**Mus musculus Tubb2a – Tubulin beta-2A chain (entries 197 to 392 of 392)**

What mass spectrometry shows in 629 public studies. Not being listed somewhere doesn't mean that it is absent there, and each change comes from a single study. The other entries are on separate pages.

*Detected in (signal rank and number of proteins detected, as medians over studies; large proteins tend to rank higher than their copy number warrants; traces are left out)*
• fibroblasts — no. 2000 of 6400 (2 studies, 770 to 3100)
• cerebrospinal fluid — no. 1100 of 2100 (2 studies, 980 to 1300)
• tail tendon — no. 1200 of 2300 (1 study)
• kidney cortex — no. 1000 of 1700 (1 study)
• Th17 cells — no. 1500 of 3100 (1 study)
• CT26 cells — no. 1200 of 2100 (1 study)
• lung adenocarcinoma cells — no. 2000 of 5500 (1 study)
• Y1 cells — no. 1600 of 3400 (1 study)
• lung tumor — no. 1900 of 4400 (1 study)
• tibialis anterior muscle — no. 1400 of 2300 (2 studies, 1300 to 1500)
• forebrain — no. 2000 of 4700 (2 studies, 58 to 4000)
• monocytic MDSCs — no. 1300 of 1900 (1 study)
• lung neutrophils — no. 1900 of 4200 (1 study)
• jejunum — no. 2200 of 5400 (3 studies, 1200 to 2400)
• ML-1 cells — no. 2500 of 7000 (1 study)
• induced regulatory T cells — no. 1900 of 3800 (1 study)
• heart left ventricle — no. 2200 of 5000 (3 studies, 1400 to 2800)
• marginal zone B cells — no. 2200 of 4900 (1 study)
• splenic marginal zone B cells — no. 2200 of 4900 (1 study)
• cardiomyocytes — no. 2000 of 3900 (2 studies, 880 to 3200)
• spleen T cells — no. 2000 of 3300 (1 study)
• bone marrow inflammatory monocytes — no. 2900 of 6700 (1 study)
• alveolar type 2 cells — no. 2200 of 3700 (1 study)
• embryo head — no. 3200 of 7400 (1 study)
• CD4+ T cells — no. 3200 of 7500 (2 studies, 3000 to 3400)
• mIMCD-3 cells — no. 3200 of 5100 (2 studies, 2600 to 3800)
• colon epithelial cells — no. 3700 of 6800 (1 study)
• posterior presomitic mesoderm — no. 4100 of 7400 (1 study)
• IMG microglial cells — no. 4300 of 8100 (1 study)
• anterior presomitic mesoderm — no. 4200 of 7500 (1 study)
• lymph node T cells — no. 4400 of 7000 (1 study)
• somites — no. 4600 of 7500 (1 study)

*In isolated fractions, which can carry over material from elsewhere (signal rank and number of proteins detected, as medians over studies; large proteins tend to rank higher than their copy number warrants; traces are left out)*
• brain, amyloid plaques — no. 1 of 610 (1 study)
• hippocampus, FACS-sorted mossy fiber synaptosomes — no. 5 of 2400 (1 study)
• brain, ribosomes — no. 2 of 340 (1 study)
• hippocampus, cytosol — no. 10 of 7800 (1 study)
• cerebral cortex, cytosol — no. 12 of 8200 (1 study)
• hippocampus, synaptosomes — no. 11 of 3100 (5 studies, 7 to 95)
• cerebral cortex, synaptosomes — no. 20 of 8100 (1 study)
• hippocampus, soluble fraction — no. 10 of 1500 (1 study)
• brain, membranes — no. 35 of 3900 (3 studies, 10 to 160)
• brain and spinal cord, myelin — no. 40 of 4400 (1 study)
• 67NR cells, extracellular vesicles — no. 14 of 510 (1 study)
• bone marrow, cytoplasm — no. 67 of 7300 (1 study)
• striatum synaptosomes, synaptosomes — no. 42 of 2500 (1 study)
• hippocampus, P2 membrane fraction — no. 47 of 2900 (1 study)
• brain, extracellular vesicles — no. 32 of 1300 (5 studies, 6 to 53)
• striatum, synaptosomes — no. 63 of 4300 (2 studies, 10 to 120)
• brain, mitochondria — no. 49 of 2400 (3 studies, 23 to 190)
• cerebral cortex, synaptoneurosomes — no. 100 of 8600 (1 study)
• macrophages, ribosomes — no. 50 of 1400 (1 study)
• E0771 LM2 cells, plasma membrane — no. 78 of 3300 (1 study)
• frontal cortex, synaptosomes — no. 76 of 3000 (1 study)
• inferior colliculus, synaptosome-enriched P2 fraction — no. 110 of 4700 (1 study)
• astrocytes, culture medium — no. 96 of 3400 (1 study)
• lens, membranes — no. 34 of 330 (1 study)
• striatum, extracellular vesicles — no. 54 of 790 (1 study)
• hippocampus, synaptic membranes — no. 110 of 2900 (1 study)
• synaptosomes — no. 100 of 2300 (2 studies, 37 to 170)
• K7M2 cells, extracellular vesicles — no. 59 of 700 (1 study)
• retina, membranes — no. 120 of 2600 (2 studies, 97 to 140)
• sciatic nerve, myelin — no. 74 of 1000 (1 study)
• prefrontal cortex, synaptic membranes — no. 130 of 3100 (1 study)
• thymus, ribosomes — no. 37 of 230 (1 study)
• pancreatic stellate cells, culture medium — no. 42 of 260 (1 study)
• tail tendon, soluble fraction — no. 140 of 2600 (1 study)
• striatum, synaptic mitochondria — no. 88 of 1000 (1 study)
• kidney, ribosomes — no. 54 of 310 (1 study)
• forebrain, integral membranes — no. 140 of 1900 (1 study)
• brain, nucleus — no. 200 of 3100 (1 study)
• brain, mitochondrial-derived vesicles — no. 67 of 330 (1 study)
• lung, nuclear extract — no. 330 of 7400 (1 study)
• striatum, synaptic membranes — no. 210 of 3000 (1 study)
• brain, peptide fraction (molecular weight cut-off filtrate) — no. 99 of 630 (1 study)
• tail tendon, high salt/SDS extract — no. 140 of 1100 (1 study)
• bone marrow, membranes — no. 420 of 8500 (1 study)
• brain, pericentric heterochromatin — no. 240 of 2800 (1 study)
• hepatocytes, culture medium — no. 170 of 1400 (1 study)
• kidney, nuclear extract — no. 400 of 7200 (1 study)
• cerebellum, synaptic membranes — no. 270 of 3000 (1 study)
• liver, cytoplasm — no. 420 of 6600 (1 study)
• C2C12 myotubes, culture medium — no. 180 of 1200 (1 study)
• brain, myelin — no. 130 of 600 (4 studies, 45 to 180)
• liver, extracellular matrix — no. 300 of 2800 (1 study)
• forebrain excitatory neurons, nucleus — no. 290 of 2100 (1 study)
• liver, membranes — no. 400 of 3500 (1 study)
• liver, nuclear extract — no. 630 of 6500 (1 study)
• cerebral cortex, synaptic membranes — no. 270 of 1100 (1 study)
• cerebral cortex, synaptic fraction — no. 340 of 1700 (1 study)
• cortical neurons, axons — no. 290 of 1100 (1 study)
• gonadal white adipocytes, culture medium — no. 710 of 6900 (1 study)
• bone marrow-derived macrophages, culture medium — no. 340 of 1200 (1 study)
• liver, post-nuclear supernatant — no. 630 of 3800 (1 study)
• primary myoblasts, cytoplasm — no. 700 of 3800 (1 study)
• GT1-7 cells, mitochondria — no. 680 of 3400 (1 study)
• early differentiated embryonic stem cells, chromatin — no. 1000 of 4200 (1 study)
• pancreas, soluble fraction — no. 1000 of 4000 (1 study)
• embryonic stem cells, chromatin — no. 940 of 3200 (1 study)

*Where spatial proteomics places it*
• cytosol — E14TG2a cells
• cytoplasm — liver

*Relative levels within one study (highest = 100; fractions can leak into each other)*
• left ventricle 100, right ventricle 65, left atrium 25, right atrium 23
• telencephalon 100, cerebellum 47, lung 19, spleen 17, down to liver 13
• brain 100, kidney 4, liver 4
• late 1-cell embryo 100, 4-cell embryo 94, late 2-cell embryo 94, 8-cell embryo 88, down to blastocyst 40
• brain nucleus 100, brain pericentric heterochromatin 73, liver nucleus 11, liver pericentric heterochromatin 1
• microglia 100, cultured microglia 33, BV-2 cells 7
• brain 100, kidney 18, liver 14
• brain 100, lung 9, spleen 8, stomach 5, down to skeletal muscle 1
• fractions of neural stem cells: cytosol 100, whole 66, nucleus 20
• septum 100, cerebellum 97, striatum 80, hippocampus 64, down to olfactory bulb 17
• fractions of 4T1 cells: large extracellular vesicles 100, small extracellular vesicles 88, blebbisomes 60, 2800 g pellet 55, down to motile vesicles 6

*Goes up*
• aorta segments of adult male Ldlr-/- mice; angiotensin II infusion vs saline: 1.7-fold (n=48)
• primary B cells from mouse lymph nodes; activated vs naive: 3.1-fold (n=3)
• CD19+ B cells sorted from lymph nodes of adult C57BL/6 mice; LPS and IL-4 (24 h) vs naive: 1.6-fold (n=3)
• B cells purified from lymph nodes of adult C57BL/6 mice; anti-CD40 (40 h) vs naive: 1.6-fold (n=3)
• B cells purified from lymph nodes of adult C57BL/6 mice; anti-CD40 + IL-4 (40 h) vs naive: 2-fold (n=3)
• B cells purified from lymph nodes of adult C57BL/6 mice; anti-IgM (40 h) vs naive: 3.6-fold (n=3)
• B cells purified from lymph nodes of adult C57BL/6 mice; anti-IgM + anti-CD40 (40 h) vs naive: 3.6-fold (n=3); this study has 2 more such comparisons
• single pre-implantation mouse embryos; CPT1 inhibitor vs none, both under mTOR inhibitor for 5 days: 1.5-fold (n=4)
• single pre-implantation mouse embryos; FOXO inhibitor vs none, both with L-carnitine under mTOR inhibitor for 5 days: 1.8-fold (n=5)
• left brain hemisphere (without cerebellum) of male mice; K3 tauopathy model vs wild type, both vehicle-treated: 1.3-fold (n=4)
• isolated left ventricular cardiomyocytes of adult mice; Dysferlin knockout vs wild type, both after transverse aortic constriction: 1.7-fold (n=9)
• primary CD4+ T cells from mice transduced with a Foxk1 vector vs primary CD4+ T cells from mice transduced with an empty vector; FOXK1 overexpression vs empty vector, both activated with CD3/CD28 for 48 h: 1.5-fold (n=4)
• mouse embryonic fibroblasts and early iPSC colonies during reprogramming with Yamanaka factors; day 3 vs day 0 of reprogramming, CYLD-deficient: 2.4-fold (n=3)
• immortalized mouse embryonic fibroblasts; Lonp1 siRNA knockdown (48 h) vs non-targeting siRNA: quantified only in LONP1 KD (n=3)
• heart of young mice; cardiac-specific Cox10 knockout vs wild type: 1.4-fold (n=5)
• heart tissue of mice; Barth syndrome model vs wild type, both given solvent: 3.7-fold (n=3)
• hearts of mice; AAV wild-type Rbm20 vs PBS, in wild-type mice: 1.8-fold (n=4)
• hearts of mice; Rbm20-R636Q homozygous (DCM) vs wild type, both given PBS: 1.5-fold (n=4)
• NP-40 soluble fraction of left ventricles of 14-17 week old mice; Rbm20 R636Q knock-in vs wild type: 1.5-fold (n=6)
• immortalized adult-derived mouse microglial (IMG) cells; LPS (24 h) vs untreated, in Kdm5b knockout cells: 1.5-fold (n=3)
• inguinal white adipose tissue of adult male C57BL/6J mice; high-fat diet-induced obesity vs chow-fed control: 1.8-fold (n=5)
• liver of mice; advanced NASH (fibrotic) vs normal: 1.9-fold (n=8)
• liver of Ldlr-deficient mice; high-fat diet vs regular chow diet, 3 months: 2-fold (n=6)
• liver of Ldlr-deficient mice; high-fat diet vs regular chow diet, 6 months: 2.1-fold (n=6)
• liver of mice; high-fat diet vs normal chow diet: 1.7-fold (n=8)
• quiescent primary lung fibroblasts from mice, grown to confluence in culture; 32 °C vs 37 °C, both in 350 mOsm/l medium: 1.7-fold (n=2)
• matrix vesicles isolated from extracellular matrix of MC3T3-E1 mouse osteoblast cultures; day 21 vs day 7 of osteogenic differentiation: 1.3-fold (n=3)
• mouse prostate cancer MPC3 cells; RNF185 shRNA knockdown vs empty pLKO vector control: 1.6-fold (n=3)
• oocytes isolated from mouse ovaries; postnatal day 5 vs day 2: 3.6-fold (n=6)
• oocytes isolated from mouse ovaries; postnatal day 15 vs day 10: 1.8-fold (n=6)
• primary hepatocytes isolated from liver of adult male C57BL/6NTac mice and 2D-cultured vs liver of adult male C57BL/6NTac mice; 24 h 2D culture of primary hepatocytes vs whole liver: 2.5-fold (n=8)
• right ventricle of mice; Pkp2 conditional knockout vs control: 1.4-fold (n=5)
• superior mesenteric artery of 14-week-old mice; smooth muscle-specific LRP1 knockout vs wild type: 1.8-fold (n=4)
• visceral white adipose tissue of adult male C57BL/6 mice; high-fat diet vs control diet: 2.2-fold (n=6)

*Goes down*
• primary B cells from mouse lymph nodes; MYCi361 vs untreated, both activated: 1.6-fold (n=3)
• splenic CD23+ B cells from mice, purified and stimulated in vitro; TLR9 ligand added vs none, in wild-type B cells stimulated with anti-IgM and anti-CD40: 1.8-fold (n=4)
• splenic CD23+ B cells from mice, purified and stimulated in vitro; TLR9 ligand added vs none, in Rock1 knockout B cells stimulated with anti-IgM and anti-CD40: 2-fold (n=4)
• single pre-implantation mouse embryos; mTOR inhibitor (5 days) vs normal E4.5: 3.3-fold (n=4)
• blood plasma of haptoglobin-knockout mice; 5 days after Trypanosoma brucei brucei infection vs before infection, in haptoglobin-knockout mice: 3.3-fold (n=4)
• brain of C57BL/6J mice; 4 weeks vs 1 week of age: 1.6-fold (n=9)
• mouse embryonic fibroblasts and early iPSC colonies during reprogramming with Yamanaka factors; CYLD-deficient vs wild-type, day 4 of reprogramming: 1.7-fold (n=3)
• mouse embryonic stem cells (E14TG2a) differentiated towards epiblast-like cells; 72 h of epiblast-like cell induction vs untreated: 3.3-fold (n=4)
• immortalized adult-derived mouse microglial (IMG) cells; Kdm5b knockout pool vs wild type: 1.7-fold (n=3)
• immortalized adult-derived mouse microglial (IMG) cells; Kdm5b knockout pool vs wild type, both with 50 mM ethanol for 24 h: 1.7-fold (n=3)
• immortalized adult-derived mouse microglial (IMG) cells; Kdm5b knockout pool vs wild type, both with LPS for 24 h: 2.1-fold (n=3)
• purified monocytic myeloid-derived suppressor cells differentiated ex vivo from bone marrow of C57BL/6 mice vs ex vivo differentiated bone marrow-derived myeloid cells of C57BL/6 mice cultured in B16F0-MCSF conditioned medium; monocytic MDSC vs TAM: 6.8-fold (n=3)
• mouse NIH/3T3 fibroblasts; cycloheximide vs control: 2.4-fold (n=4)
• germinal vesicle oocytes of Padi6 mutant mice; Padi6 homozygous knockout vs Padi6 heterozygous: 2-fold (n=3)

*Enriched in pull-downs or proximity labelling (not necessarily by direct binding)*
• pull-downs with anti-gephyrin or control binders from cortex and hippocampus lysates of adult C57BL/6J mice vs pull-downs with control IgG from cortex and hippocampus lysates of adult C57BL/6J mice; anti-gephyrin antibody 3B11 pull-down vs control IgG pull-down: 5.5-fold (n=3, technical repeats)
• pull-downs with anti-gephyrin or control binders from cortex and hippocampus lysates of adult C57BL/6J mice; anti-gephyrin DARPin-hFc 27F3 pull-down vs control DARPin E3_5-hFc pull-down: 3-fold (n=3, technical repeats)
• pull-downs with anti-gephyrin or control binders from cortex and hippocampus lysates of adult C57BL/6J mice; anti-gephyrin DARPin-hFc 27G2 pull-down vs control DARPin E3_5-hFc pull-down: 5.2-fold (n=3, technical repeats)
• anti-FLAG pull-downs from mouse C2C12 myotubes differentiated for 72 h and transduced with retrovirus; VGLL3-Flag pull-down vs empty vector control, differentiated myotubes: 2.1-fold (n=3)
• streptavidin pull-downs of biotinylated proteins from cultured mouse embryonic cortical neurons; Myc-BirA*-TRIM67 deltaRING pull-down vs Myc-BirA* alone: 2.4-fold (n=2)
• affinity pull-downs from cultured mouse cells; TUBA4A pull-down vs GFP alone: 430-fold (n=8)
• anti-FLAG pull-downs from Atg7 knockout mouse embryonic fibroblasts; ATG7(2) pull-down vs empty vector pull-down: 7.5-fold (n=3)
• pull-downs with avidin beads from mouse liver lysate; RACK2 pull-down vs beads without RACK2, both with 10 uM KIKIC peptide: 2.1-fold (n=2)
• streptavidin pull-downs from medial forebrain bundle of adult mice with APEX2 expressed in dopaminergic neurons; APEX2 labeling vs APEX2-negative control: 4.6-fold (n=4)
• anti-HA pull-downs from mouse N2a cells stably expressing HA-FLAG-tagged proteins; HA-FLAG-CCNF pull-down vs HA-FLAG-TBC1D7 pull-down: 14-fold (n=3)
• anti-DDX41 or IgG immunoprecipitates from mouse retina; anti-DDX41 pull-down from wild-type vs IgG control pull-down: 2.6-fold (n=4)
• streptavidin pull-downs from striatum of adult mice with APEX2 expressed in dopaminergic neurons; APEX2 labeling vs APEX2-negative control: 8-fold (n=4)
• anti-inceptor immunoprecipitates from testis of adult wild-type mice vs anti-IgG isotype control immunoprecipitates from testis of adult wild-type mice; inceptor antibody IP vs isotype control IP: 4.1-fold (n=6)
• streptavidin pull-downs from ventral midbrain of adult mice with APEX2 expressed in dopaminergic neurons; APEX2 labeling vs APEX2-negative control: 11-fold (n=4)

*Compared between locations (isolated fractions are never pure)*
• extracellular vesicles from mouse 4T1 breast cancer cells; MoVes vs small EVs: 12-fold lower (n=3)
• extracellular vesicles from mouse 4T1 breast cancer cells; MoVes vs large EVs: 18-fold lower (n=3)
• Mus musculus brain; MDVs vs parental mitochondria, PINK1 knockout: 3-fold lower (n=3)
• Mus musculus; isolated brain endothelial cells vs full brain tissue: 15-fold lower (n=4)
• Mus musculus synaptic membranes; cerebellum vs hippocampus, males: 1.9-fold lower (n=4)
• Mus musculus; cerebellum vs frontal cortex: 4.1-fold higher (n=8)
• Mus musculus; GFP-positive interneurons vs GFP-negative cells, both sham: 1.9-fold higher (n=6)
• Mus musculus ribosomes; kidney vs liver: 4.2-fold higher (n=4)
• Mus musculus; kidney vs brain: 26-fold lower (n=2)
• Mus musculus; kidney vs brain: 5.7-fold lower (n=2)
• Mus musculus nuclear extract; kidney vs liver, ZT4: 1.5-fold higher (n=3)
• heart tissue of mice; left atrium vs left ventricle: 4-fold lower (n=3)
• hepatocytes sorted by CD73 and E-cadherin from mouse liver; lobule layer 8 vs lobule layer 1: 2-fold higher (n=5)
• Mus musculus; liver vs brain: 26-fold lower (n=2)
• Mus musculus; liver vs brain: 7.1-fold lower (n=2)
• mouse neural stem cells; nucleus vs whole cell input: 3.2-fold lower (n=4)
• mouse neural stem cells; nucleus vs cytosol: 5.1-fold lower (n=4)
• Mus musculus; pDC vs cDC1: 2.1-fold lower (n=4)
• heart tissue of mice; right atrium vs right ventricle: 2.7-fold lower (n=3)
• Mus musculus; telencephalon vs cerebellum: 2.2-fold higher (n=4)

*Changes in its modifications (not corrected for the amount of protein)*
• S172 phosphorylation (Q7TMM9): hippocampus of adult male C57BL/6N mice; pilocarpine-induced status epilepticus vs mock treatment, both 24 h after, diazepam given to both: 1.6-fold higher (n=4)
• S172 phosphorylation (Q7TMM9): quiescent primary lung fibroblasts from mice, grown to confluence in culture; 32 °C vs 37 °C, both in 350 mOsm/l medium: 2.6-fold lower (n=2)
• S35 phosphorylation (Q7TMM9): brain hemispheres of mice; K3 tauopathy transgenic vs wild type, both vehicle-treated: 1.5-fold higher (n=4)